**folP (Dihydropteroate synthase), Pseudomonas aeruginosa [Q9HV49]**

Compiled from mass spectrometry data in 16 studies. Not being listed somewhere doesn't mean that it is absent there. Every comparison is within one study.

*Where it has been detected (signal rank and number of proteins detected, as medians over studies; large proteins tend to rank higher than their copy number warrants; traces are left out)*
* cultured cells (Pseudomonas aeruginosa with Pseudomonas phage phiKZ); rank 1000 of 3000 (2 studies, 830 to 1200)
* cultured cells; rank 1000 of 2900 (12 studies, middle half 860 to 1100)
* cultured cells (Pseudomonas aeruginosa with Pseudomonas phage WCHPA-P1); rank 1100 of 3400 (1 study)
* pellicle biofilm; rank 980 of 1800 (1 study)
* intracellular in epithelial cells (Pseudomonas aeruginosa with Homo sapiens); rank 2500 of 4200 (1 study)

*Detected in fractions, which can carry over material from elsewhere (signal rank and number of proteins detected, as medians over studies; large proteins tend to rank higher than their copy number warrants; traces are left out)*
* cultured cells, extracellular vesicles; rank 550 of 1800 (1 study)

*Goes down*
* carbenicillin (4 h) vs untreated 4 h control — Pseudomonas aeruginosa clinical isolate LESB58 grown in cation-adjusted Mueller-Hinton broth — 1.5× (n=4)

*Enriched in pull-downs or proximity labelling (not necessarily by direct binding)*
* heme probe IW39 vs DMSO, cells grown in LB medium — probe-labelled, biotin-enriched proteins from Pseudomonas aeruginosa PAO1 cells — 3.3× (n=4)
* heme probe IW39 vs DMSO, cells grown in minimal medium — probe-labelled, biotin-enriched proteins from Pseudomonas aeruginosa PAO1 cells — 2.3× (n=4)